# Vacuolar protein-sorting-associated protein 25 (Vps25) in Rattus norvegicus

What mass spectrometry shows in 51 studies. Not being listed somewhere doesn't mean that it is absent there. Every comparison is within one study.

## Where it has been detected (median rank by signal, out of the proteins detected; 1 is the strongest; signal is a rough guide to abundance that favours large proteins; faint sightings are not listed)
- NR8383 cells: #1200 of 6000 (1 study)
- cerebral cortex: #1000 of 3900 (1 study)
- skeletal muscle: #1100 of 2600 (2 studies, 990 to 1100)
- lung: #1500 of 5100 (3 studies, 1400 to 6000)
- heart: #1400 of 4300 (8 studies, middle half 1100 to 1900)
- cardiac fibroblasts: #1200 of 2800 (1 study)
- oligodendrocyte precursor cells: #1300 of 3400 (1 study)
- PC12 cells: #1400 of 3600 (3 studies, 1100 to 1700)
- RCS cells: #1400 of 3400 (1 study)
- INS-1 832/13 cells: #1400 of 3200 (1 study)
- kidney: #1600 of 4000 (4 studies, 1400 to 4000)
- cardiomyocytes: #1600 of 4000 (3 studies, 1500 to 3400)
- heart left ventricle: #1600 of 3400 (3 studies, 900 to 1700)
- INS-1E cells: #2800 of 10000 (1 study)
- heart ventricle: #1300 of 2100 (1 study)
- spleen: #1500 of 2600 (1 study)
- spinal cord: #2200 of 5500 (4 studies, 1600 to 4100)
- cultured neuronal cells: #2300 of 6300 (1 study)
- glomerulus: #2300 of 6200 (1 study)
- heart primordium: #2600 of 7200 (1 study)
- right ventricle: #2300 of 5300 (1 study)
- liver: #1900 of 3500 (5 studies, 1400 to 2800)
- brain: #1700 of 2800 (2 studies, 1600 to 1700)
- trigeminal ganglion: #2200 of 4800 (1 study)
- cerebellar white matter: #2300 of 4900 (1 study)
- testis: #1700 of 2900 (3 studies, 1600 to 2200)
- primitive heart tube: #2800 of 7100 (1 study)
- kidney tubules: #2600 of 5900 (1 study)
- INS-1 cells: #2500 of 4600 (1 study)
- left ventricle: #2700 of 5400 (1 study)
- hippocampus: #2700 of 5200 (6 studies, 1300 to 3000)
- bone marrow mesenchymal stromal cells: #3300 of 7300 (1 study)
- left atrium: #2900 of 5600 (1 study)
- right atrium: #3000 of 5700 (1 study)
- frontal cortex: #3100 of 5800 (2 studies, 2400 to 3700)
- cerebellum molecular layer: #3100 of 5100 (1 study)
- Sertoli cells: #2900 of 4400 (1 study)
- spermatocytes: #3000 of 4300 (1 study)

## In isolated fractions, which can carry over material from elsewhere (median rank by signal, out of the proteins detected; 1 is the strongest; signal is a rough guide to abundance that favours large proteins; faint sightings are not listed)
- INS-1E cells, cytoplasm: #1000 of 6800 (1 study)

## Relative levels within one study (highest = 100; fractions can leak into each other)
- skeletal muscle 100, lung 51, kidney 43, testis 30
- fractions of INS-1E cells: cytoplasm 100, whole 26, membranes 3, nucleus 2

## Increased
- MCAO with 7 days reperfusion vs sham, in right cerebral cortex of adult rats: 1.5× (n=4)
- 3 days of differentiation vs undifferentiated myoblasts, in membrane-enriched fraction of rat L6 myoblast cell line differentiated into myotubes: 1.4× (n=3)
- 7-day myotubes vs undifferentiated myoblasts, in membrane-enriched fraction of rat L6 myoblast cell line differentiated into myotubes: 1.8× (n=3)
- ATG5 knockout vs wild type, in rat PC12 cells (total cell lysate): 1.6× (n=3)

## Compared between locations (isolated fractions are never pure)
- cardiac fibroblasts vs cardiomyocytes, in Rattus norvegicus: 1.8× higher (n=3)
- cytoplasm vs total lysate, in Rattus norvegicus INS-1E cells: 3× higher (n=3)
- membrane fraction vs total lysate, in Rattus norvegicus INS-1E cells: 11× lower (n=3)
- nucleus vs total lysate, in Rattus norvegicus INS-1E cells: 14× lower (n=3)
- leg muscle vs kidney, in Rattus norvegicus: 2.5× higher (n=4)